## Leishmania donovani LDBPK_260160, 60S ribosomal protein L7, putative

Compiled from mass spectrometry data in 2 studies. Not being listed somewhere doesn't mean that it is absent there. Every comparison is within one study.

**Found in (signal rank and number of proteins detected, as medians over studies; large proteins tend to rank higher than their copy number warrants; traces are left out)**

cultured cells | rank 77 of 5800 (2 studies, 34 to 120)
axenic amastigotes | rank 390 of 2500 (1 study)

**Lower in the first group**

24 h putrescine starvation vs putrescine-supplemented 0 h, in Leishmania donovani ornithine decarboxylase deletion (del-odc) promastigotes: 1.6x (n=3)
48 h putrescine starvation vs putrescine-supplemented 0 h, in Leishmania donovani ornithine decarboxylase deletion (del-odc) promastigotes: 2.4x (n=3)